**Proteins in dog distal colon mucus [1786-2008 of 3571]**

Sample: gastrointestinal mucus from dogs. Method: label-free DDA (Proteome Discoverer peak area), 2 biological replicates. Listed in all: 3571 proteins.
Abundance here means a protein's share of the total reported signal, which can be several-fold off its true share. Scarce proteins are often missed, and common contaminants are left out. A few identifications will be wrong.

| gene | accession | protein | abundance (ppm) | found in |
| --- | --- | --- | --- | --- |
| DPP3 | F1PP87 | Dipeptidyl peptidase 3 | 23 | 2/2 |
| MRPL11 | E2RBT1 | Mitochondrial ribosomal protein L11 | 23 | 2/2 |
| KRT89 | A0A5F4CNE9 | IF rod domain-containing protein | 23 | 2/2 |
| LPGAT1 | A0A5F4BZM0 | Lysophosphatidylglycerol acyltransferase 1 | 23 | 2/2 |
| TMEM205 | E2RJL2 | Transmembrane protein 205 | 23 | 1/2 |
| TGFBI | F1PW10 | Transforming growth factor beta induced | 23 | 1/2 |
| LRRC47 | F1PYM5 | Leucine rich repeat containing 47 | 23 | 2/2 |
| GOLM1 | A0A5F4DFI4 | Golgi membrane protein 1 | 23 | 2/2 |
| CLRN3 | E2REH1 | Clarin 3 | 23 | 1/2 |
| PPM1B | A0A5F4C7G4 | Protein phosphatase, Mg2+/Mn2+ dependent 1B | 23 | 2/2 |
| CBR4 | E2QWU7 | Carbonyl reductase 4 | 23 | 1/2 |
| PPP2R5C | A0A5F4BQS3 | Serine/threonine-protein phosphatase 2A 56 kDa regulatory subunit | 23 | 2/2 |
| GOLM2 | E2QWT5 | Cancer susceptibility 4 | 23 | 2/2 |
| TMX3 | F1PIX5 | Thioredoxin related transmembrane protein 3 | 23 | 2/2 |
| SRRT | E2RQV6 | Serrate, RNA effector molecule | 23 | 1/2 |
| MRPL43 | E2RN98 | Mitochondrial ribosomal protein L43 | 23 | 2/2 |
| RPS15 | F1Q1T5 | Ribosomal protein S15 | 23 | 2/2 |
| ATP5F1D | F1PY24 | ATP synthase F1 subunit delta | 23 | 2/2 |
| NT5C3B | E2R095 | 5'-nucleotidase | 23 | 2/2 |
| CHDH | A0A5F4CRR5 | Choline dehydrogenase | 23 | 1/2 |
| EFNB2 | A0A5F4CKG9 | Ephrin B2 | 23 | 2/2 |
| OXA1L | F1PYA2 | OXA1L mitochondrial inner membrane protein | 23 | 1/2 |
| CLUH | E2R9L7 | Clustered mitochondria protein homolog | 23 | 1/2 |
| GALNT12 | F1PSA3 | Polypeptide N-acetylgalactosaminyltransferase | 23 | 2/2 |
| AK1 | J9P9T3 | Adenylate kinase isoenzyme 1 | 22 | 2/2 |
| CLPTM1 | F1PJ80 | CLPTM1 regulator of GABA type A receptor forward trafficking | 22 | 1/2 |
| HNRNPUL1 | A0A5F4CAX9 | Heterogeneous nuclear ribonucleoprotein U like 1 | 22 | 1/2 |
| EPX | A0A5F4CIC5 | Eosinophil peroxidase | 22 | 2/2 |
| LOC477508 | J9P8X9 | Uncharacterized protein | 22 | 2/2 |
| TPP1 | A0A5F4BSH9 | Tripeptidyl-peptidase 1 | 22 | 2/2 |
| TJP1 | F1PMA1 | Tight junction protein ZO-1 | 22 | 2/2 |
| UBE2K | E2R6W9 | Ubiquitin conjugating enzyme E2 K | 22 | 2/2 |
| ITM2C | A0A5F4CPT4 | Integral membrane protein 2C | 22 | 1/2 |
| AIMP2 | E2QVF9 | Uncharacterized protein | 22 | 1/2 |
| HRAS | J9P550 | Uncharacterized protein | 22 | 2/2 |
| PRKAA2 | F1PIW7 | Non-specific serine/threonine protein kinase | 22 | 2/2 |
| PPP1R12A | A0A5F4CB00 | Protein phosphatase 1 regulatory subunit | 22 | 2/2 |
| ABCC1 | F1P9H1 | Multidrug resistance-associated protein 1 | 22 | 1/2 |
| OXCT1 | F1PJ13 | Succinyl-CoA:3-ketoacid-coenzyme A transferase | 22 | 2/2 |
| UQCC2 | A0A5F4D8U8 | Ubiquinol-cytochrome c reductase complex assembly factor 2 | 22 | 1/2 |
| CNP | F1PYI3 | 2',3'-cyclic nucleotide 3' phosphodiesterase | 22 | 2/2 |
| HMOX2 | E2R513 | Heme oxygenase 2 | 22 | 2/2 |
| AP3D1 | A0A5F4CGM4 | AP-3 complex subunit delta | 22 | 2/2 |
| ACAD8 | F1PBC7 | Acyl-CoA dehydrogenase family member 8 | 22 | 2/2 |
| CD47 | F1P6D7 | CD47 molecule | 22 | 1/2 |
| PAFAH1B3 | E2RLA8 | Platelet activating factor acetylhydrolase 1b catalytic subunit 3 | 22 | 2/2 |
| GDA | A0A5F4CSH3 | Guanine deaminase | 22 | 2/2 |
| LXN | E2RSX8 | Latexin | 22 | 2/2 |
| CAPN9 | E2RSU5 | Calpain 9 | 22 | 2/2 |
| GMPR | E2RMT7 | GMP reductase | 22 | 2/2 |
| MAP1S | J9P078 | Microtubule associated protein 1S | 22 | 2/2 |
| CEACAM18 | A0A5F4CY96 | Carcinoembryonic antigen related cell adhesion molecule 18 | 22 | 1/2 |
| CLPP | A0A5F4BST7 | ATP-dependent Clp protease proteolytic subunit | 22 | 1/2 |
| DHX8 | E2R9R9 | DEAH-box helicase 8 | 21 | 1/2 |
| CPNE6 | A0A5F4CVD7 | Copine 6 | 21 | 2/2 |
| SSH3 | A0A5F4BS08 | Slingshot protein phosphatase 3 | 21 | 1/2 |
| PAPSS1 | E2QZ13 | 3'-phosphoadenosine 5'-phosphosulfate synthase 1 | 21 | 2/2 |
| FARSB | F6XQ20 | Phenylalanyl-tRNA synthetase subunit beta | 21 | 2/2 |
| CAPG | E2R413 | Capping actin protein, gelsolin like | 21 | 2/2 |
| PTPA | F1PD37 | Serine/threonine-protein phosphatase 2A activator | 21 | 2/2 |
| SNX1 | A0A5F4CWJ4 | Sorting nexin 1 | 21 | 2/2 |
| TAOK3 | E2RM17 | TAO kinase 3 | 21 | 2/2 |
| IPO5 | E2RF06 | Importin 5 | 21 | 2/2 |
| EIF3I | F1PPR0 | Eukaryotic translation initiation factor 3 subunit I | 21 | 2/2 |
| ACADL | F1PQ86 | Acyl-CoA dehydrogenase long chain | 21 | 2/2 |
| NT5DC1 | F1PR49 | 5'-nucleotidase domain containing 1 | 21 | 2/2 |
| SNX5 | A0A5F4CQI2 | Sorting nexin 5 | 21 | 2/2 |
| PPP3R1 | A0A5F4DG40 | Uncharacterized protein | 21 | 1/2 |
| COPS3 | A0A5F4BNI6 | COP9 signalosome subunit 3 | 21 | 1/2 |
| DYNC1LI1 | E2RH71 | Dynein cytoplasmic 1 light intermediate chain 1 | 21 | 2/2 |
| MACF1 | A0A5F4BP33 | Microtubule actin crosslinking factor 1 | 21 | 2/2 |
| AGPAT5 | F1P616 | 1-acylglycerol-3-phosphate O-acyltransferase 5 | 21 | 1/2 |
| TMX2 | A0A5F4C4B4 | Thioredoxin related transmembrane protein 2 | 21 | 1/2 |
| LSR | A0A5F4BTI8 | Lipolysis stimulated lipoprotein receptor | 21 | 1/2 |
| TRAPPC2L | A0A5F4BUA7 | Trafficking protein particle complex 2 like | 21 | 1/2 |
| MYADM | J9NYK7 | Uncharacterized protein | 21 | 1/2 |
| ESRP1 | F1PSN8 | Epithelial splicing regulatory protein 1 | 21 | 2/2 |
| APOOL | F1PTF7 | MICOS complex subunit | 21 | 1/2 |
| DNAH8 | J9NSZ6 | Dynein axonemal heavy chain 8 | 21 | 2/2 |
| SLC12A2 | A0A5F4CNC8 | Solute carrier family 12 member 2 | 21 | 1/2 |
| GCHFR | J9PAQ8 | GTP cyclohydrolase I feedback regulator | 20 | 2/2 |
| EMC2 | E2R0P8 | ER membrane protein complex subunit 2 | 20 | 2/2 |
| SAFB2 | F1PPN1 | Scaffold attachment factor B2 | 20 | 1/2 |
| SATB2 | F1Q2V6 | DNA-binding protein SATB | 20 | 1/2 |
| THRAP3 | A0A5F4CID9 | Thyroid hormone receptor associated protein 3 | 20 | 1/2 |
| CRKL | E2RF98 | CRK like proto-oncogene, adaptor protein | 20 | 2/2 |
| MGST1 | A0A5F4C4F0 | Microsomal glutathione S-transferase 1 | 20 | 1/2 |
| DIABLO | A1DZY5 | Diablo IAP-binding mitochondrial protein | 20 | 2/2 |
| SACM1L | F1PJF2 | SAC1 like phosphatidylinositide phosphatase | 20 | 1/2 |
| MARS1 | F6XD28 | Methionyl-tRNA synthetase | 20 | 2/2 |
| PDE2A | F6Y625 | Phosphodiesterase | 20 | 2/2 |
| MRPS9 | E2RKY3 | Mitochondrial ribosomal protein S9 | 20 | 1/2 |
| RIPK3 | E2RSG4 | Protein kinase domain-containing protein | 20 | 1/2 |
| CLK1 | J9NZK4 | Peptidyl-prolyl cis-trans isomerase | 20 | 2/2 |
| CSNK2A2 | A0A5F4CY05 | Casein kinase 2 alpha 2 | 20 | 2/2 |
| E2QUU8 | E2QUU8 | Ig-like domain-containing protein | 20 | 2/2 |
| HACD3 | E2RSN5 | Very-long-chain (3R)-3-hydroxyacyl-CoA dehydratase | 20 | 2/2 |
| MLYCD | A0A5F4BZW4 | Malonyl-CoA decarboxylase | 20 | 2/2 |
| CDS1 | A0A5F4CCU8 | Phosphatidate cytidylyltransferase | 20 | 2/2 |
| CASP3 | A0A5S6CGB2 | Caspase-3 | 20 | 2/2 |
| SDR16C5 | E2RAA8 | Short chain dehydrogenase/reductase family 16C member 5 | 20 | 1/2 |
| RCC1 | E2R5J1 | Regulator of chromosome condensation 1 | 20 | 1/2 |
| KIF1C | F6XRW3 | Kinesin family member 1C | 20 | 2/2 |
| SF3A3 | E2QXU5 | Matrin-type domain-containing protein | 20 | 1/2 |
| TNPO3 | A0A5F4BPQ9 | Transportin 3 | 20 | 2/2 |
| SLC45A2 | A0A5F4DLC8 | Solute carrier family 45 member 2 | 20 | 2/2 |
| CXADR | J9P8H0 | CXADR Ig-like cell adhesion molecule | 20 | 2/2 |
| ENDOG | E2RQB6 | Endonuclease G | 20 | 1/2 |
| EXOC4 | A0A5F4CK85 | Exocyst complex component 4 | 20 | 2/2 |
| RAB23 | A0A5F4CV51 | RAB23, member RAS oncogene family | 20 | 1/2 |
| IARS1 | F1PLJ9 | Isoleucyl-tRNA synthetase | 20 | 2/2 |
| DRG1 | J9P0A6 | Developmentally regulated GTP binding protein 1 | 20 | 2/2 |
| SDF2 | J9P9R6 | Stromal cell derived factor 2 | 20 | 1/2 |
| NUDT3 | E2RHG5 | Nudix hydrolase 3 | 20 | 1/2 |
| MOB1A | E2RTL5 | MOB kinase activator 1A | 20 | 2/2 |
| PPME1 | E2RKQ0 | Protein phosphatase methylesterase 1 | 20 | 1/2 |
| GOLIM4 | A0A5F4D9F0 | Golgi integral membrane protein 4 | 19 | 1/2 |
| TARS2 | A0A5F4D027 | Threonyl-tRNA synthetase 2, mitochondrial | 19 | 2/2 |
| TAPBP | A0A5F4CPL7 | Tapasin | 19 | 2/2 |
| MAIP1 | E2R274 | Matrix AAA peptidase interacting protein 1 | 19 | 2/2 |
| SH3GLB1 | F1PCM9 | SH3 domain containing GRB2 like, endophilin B1 | 19 | 1/2 |
| CGREF1 | F1PVP6 | Uncharacterized protein | 19 | 1/2 |
| NUDT9 | E2RPH0 | Nudix hydrolase 9 | 19 | 2/2 |
| GNS | F1P6L7 | N-acetylglucosamine-6-sulfatase | 19 | 2/2 |
| F3 | A0A5F4BY32 | Coagulation factor III, tissue factor | 19 | 2/2 |
| TNRC6B | J9JHC8 | Trinucleotide repeat containing adaptor 6B | 19 | 1/2 |
| PABPC1L | E2RND1 | Polyadenylate-binding protein | 19 | 2/2 |
| CPO | A0A5F4C2N5 | Carboxypeptidase O | 19 | 1/2 |
| ITIH1 | A0A5F4BVZ3 | Inter-alpha-trypsin inhibitor heavy chain 1 | 19 | 2/2 |
| ARFGAP1 | A0A5F4D5C3 | ADP ribosylation factor GTPase activating protein 1 | 19 | 1/2 |
| HNRNPA0 | E2RBV8 | Heterogeneous nuclear ribonucleoprotein A0 | 19 | 2/2 |
| TWF2 | E2RGD3 | Twinfilin actin binding protein 2 | 19 | 1/2 |
| PIK3CA | F1Q3M8 | Phosphatidylinositol 4,5-bisphosphate 3-kinase catalytic subunit | 19 | 1/2 |
| CHORDC1 | A0A5F4C459 | Cysteine and histidine rich domain containing 1 | 19 | 2/2 |
| CBFB | E2REW4 | Core-binding factor subunit beta | 19 | 2/2 |
| PPM1G | E2RFB4 | Protein phosphatase, Mg2+/Mn2+ dependent 1G | 19 | 2/2 |
| SLC25A20 | E2RSN2 | Solute carrier family 25 member 20 | 19 | 2/2 |
| SERPINA3 | F1PH87 | Serpin family A member 3 | 19 | 2/2 |
| NIPSNAP1 | E2RQ87 | Nipsnap homolog 1 | 19 | 1/2 |
| FAM3C | F1PGP3 | Family with sequence similarity 3 member C | 19 | 2/2 |
| ATAD3A | E2QZ61 | ATPase family AAA domain containing 3A | 19 | 1/2 |
| ACSL5 | F1Q0U3 | Acyl-CoA synthetase long chain family member 5 | 19 | 1/2 |
| ABLIM1 | J9P5B6 | Actin binding LIM protein 1 | 19 | 1/2 |
| AP2M1 | F1PQ79 | AP-2 complex subunit mu | 19 | 2/2 |
| EPN1 | A0A5F4CNB1 | Epsin 1 | 19 | 2/2 |
| API5 | E2RHB3 | Apoptosis inhibitor 5 | 19 | 1/2 |
| SFXN2 | A0A5F4CUW3 | Sidoreflexin | 19 | 1/2 |
| COG3 | E2RN33 | Component of oligomeric golgi complex 3 | 19 | 2/2 |
| A0A5F4CXX4 | A0A5F4CXX4 | Mitochondrial import inner membrane translocase subunit TIM23 | 19 | 1/2 |
| ABCF1 | J9NXH0 | ATP binding cassette subfamily F member 1 | 19 | 1/2 |
| GAK | A0A5F4D097 | Cyclin G associated kinase | 19 | 2/2 |
| EFNB1 | E2QSB5 | Ephrin B1 | 19 | 2/2 |
| CRIP1 | E2RE67 | Cysteine rich protein 1 | 19 | 1/2 |
| DDB1 | E2R9E3 | Damage specific DNA binding protein 1 | 19 | 1/2 |
| A0A5F4D5X0 | A0A5F4D5X0 | Uncharacterized protein | 19 | 2/2 |
| ATP8B1 | E2QV99 | Phospholipid-transporting ATPase | 18 | 2/2 |
| SRP68 | A0A5F4BTX0 | Signal recognition particle subunit SRP68 | 18 | 2/2 |
| ARL1 | E2RG67 | ADP ribosylation factor like GTPase 1 | 18 | 2/2 |
| POFUT1 | F1PVL7 | Protein O-fucosyltransferase 1 | 18 | 2/2 |
| BCL2L15 | E2RLJ6 | BCL2 like 15 | 18 | 2/2 |
| A0A5F4C393 | A0A5F4C393 | Uncharacterized protein | 18 | 1/2 |
| UBXN1 | E2RGS7 | UBX domain protein 1 | 18 | 1/2 |
| SEC11A | A0A5F4CEL6 | Signal peptidase complex catalytic subunit SEC11 | 18 | 1/2 |
| ATG7 | F1PI66 | Autophagy related 7 | 18 | 2/2 |
| G6PD | E2R0I9 | Glucose-6-phosphate 1-dehydrogenase | 18 | 2/2 |
| A1CF | E2QWK5 | APOBEC1 complementation factor | 18 | 1/2 |
| FAM98B | E2QS21 | Family with sequence similarity 98 member B | 18 | 1/2 |
| PROM1 | A0A5F4CIE9 | Prominin 1 | 18 | 1/2 |
| PSPC1 | E2QXH2 | Paraspeckle component 1 | 18 | 2/2 |
| MTA2 | E2R655 | Metastasis associated 1 family member 2 | 18 | 1/2 |
| TAPBPL | E2RH54 | TAP binding protein like | 18 | 1/2 |
| PIP4K2C | F1PA10 | Phosphatidylinositol-5-phosphate 4-kinase type 2 gamma | 18 | 1/2 |
| ARHGAP18 | F1PVX8 | Rho-GAP domain-containing protein | 18 | 2/2 |
| SMG9 | E2RGN4 | SMG9 nonsense mediated mRNA decay factor | 18 | 1/2 |
| ACP1 | J9NU66 | Acid phosphatase 1 | 18 | 2/2 |
| ENAH | A0A5F4C3Y0 | ENAH actin regulator | 18 | 1/2 |
| AGK | E2RRR1 | Acylglycerol kinase | 18 | 2/2 |
| DNM1L | J9NZA2 | Dynamin 1 like | 18 | 2/2 |
| TIMM44 | F1PSC7 | Mitochondrial import inner membrane translocase subunit TIM44 | 18 | 2/2 |
| SLC2A1 | F6X8D7 | Solute carrier family 2 member 1 | 18 | 2/2 |
| TTLL12 | A0A5F4BV87 | Tubulin tyrosine ligase like 12 | 18 | 2/2 |
| MRPL14 | A0A5F4C142 | Mitochondrial ribosomal protein L14 | 18 | 1/2 |
| FCHO2 | A0A5F4C624 | FCH domain only 2 | 18 | 2/2 |
| STAU1 | F1Q1C5 | Staufen double-stranded RNA binding protein 1 | 18 | 1/2 |
| MRPS31 | F6XJI8 | Mitochondrial ribosomal protein S31 | 18 | 2/2 |
| FUT8 | F1PZQ9 | Alpha-(1,6)-fucosyltransferase | 18 | 2/2 |
| NDUFA3 | E2R342 | Uncharacterized protein | 18 | 1/2 |
| AQR | A0A5F4CGS6 | RNA helicase aquarius | 18 | 1/2 |
| IBA57 | F1PTF9 | Iron-sulfur cluster assembly factor IBA57 | 18 | 1/2 |
| PDHX | A0A5F4DH23 | Dihydrolipoamide acetyltransferase component of pyruvate dehydrogenase complex | 18 | 2/2 |
| MRPS27 | E2R5P9 | Mitochondrial ribosomal protein S27 | 18 | 2/2 |
| AGT | F1PAL5 | Angiotensinogen | 18 | 2/2 |
| BCAP31 | E2R5S2 | B cell receptor associated protein 31 | 18 | 2/2 |
| SGTA | F6XMP7 | Small glutamine-rich tetratricopeptide repeat-containing protein alpha | 18 | 1/2 |
| GSS | A0A5F4CKG3 | Glutathione synthetase | 18 | 2/2 |
| SNAP23 | E2R516 | Synaptosomal-associated protein | 18 | 2/2 |
| MUC4 | F1PUY9 | Mucin 4, cell surface associated | 18 | 2/2 |
| UMPS | E2RRY7 | Uridine monophosphate synthetase | 18 | 2/2 |
| BCKDK | A0A5F4CZ55 | Protein-serine/threonine kinase | 18 | 2/2 |
| PLEKHA7 | F1PE20 | Pleckstrin homology domain containing A7 | 17 | 1/2 |
| EPB41L4B | A0A5F4CT59 | Erythrocyte membrane protein band 4.1 like 4B | 17 | 2/2 |
| TRAPPC2 | A0A0A0MPC5 | Trafficking protein particle complex subunit 2 | 17 | 1/2 |
| VARS2 | F6USV0 | Valyl-tRNA synthetase 2, mitochondrial | 17 | 1/2 |
| MYOF | F1PZD5 | Myoferlin | 17 | 2/2 |
| CST6 | E2RJE4 | Cystatin E/M | 17 | 1/2 |
| COG2 | F1P8W5 | Component of oligomeric golgi complex 2 | 17 | 2/2 |
| DCPS | A0A5F4BPR8 | Decapping enzyme, scavenger | 17 | 1/2 |
| SNX4 | A0A5F4C6T8 | Sorting nexin 4 | 17 | 2/2 |
| HSPB1 | F1PYE3 | Canine mammary tumor | 17 | 1/2 |
| VTA1 | A0A5F4BVF1 | Vesicle trafficking 1 | 17 | 2/2 |
| DAP3 | E2RS92 | Death associated protein 3 | 17 | 2/2 |
| TIMM50 | E2RFI6 | Mitochondrial import inner membrane translocase subunit TIM50 | 17 | 1/2 |
| ACOX2 | E2R472 | Acyl-coenzyme A oxidase | 17 | 1/2 |
| STAT3 | E2RB82 | Signal transducer and activator of transcription | 17 | 2/2 |
| GIMAP4 | A0A5F4BX66 | GTPase, IMAP family member 4 | 17 | 2/2 |
| SLC33A1 | E2RTD2 | Solute carrier family 33 member 1 | 17 | 1/2 |
| SYAP1 | E2RQL3 | Synapse associated protein 1 | 17 | 1/2 |
| COPS8 | J9P109 | CSN8_PSD8_EIF3K domain-containing protein | 17 | 2/2 |
| DENND10 | A0A5F4D0C6 | Family with sequence similarity 45 member A | 17 | 2/2 |
| G3BP2 | A0A5F4C0J4 | G3BP stress granule assembly factor 2 | 17 | 1/2 |
| SF3B2 | A0A5F4C2N2 | Splicing factor 3b subunit 2 | 17 | 1/2 |
| LOC100856570 | J9P7I4 | Trifunctional purine biosynthetic protein adenosine-3 | 17 | 2/2 |
| SWAP70 | F1P9B2 | Switching B cell complex subunit SWAP70 | 17 | 2/2 |